Gallus gallus Glial fibrillary acidic protein (GFAP)

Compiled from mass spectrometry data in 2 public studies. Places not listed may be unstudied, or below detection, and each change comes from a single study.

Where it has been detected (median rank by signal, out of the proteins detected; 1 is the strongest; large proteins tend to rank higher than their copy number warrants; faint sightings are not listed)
* brain  rank 3700 of 6300 (1 study)

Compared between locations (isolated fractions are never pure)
* migrasomes (collagen) vs cell body — Gallus gallus embryo cells — 4× lower (n=3)
* migrasomes (trypsin) vs cell body — Gallus gallus embryo cells — 3.7× lower (n=2)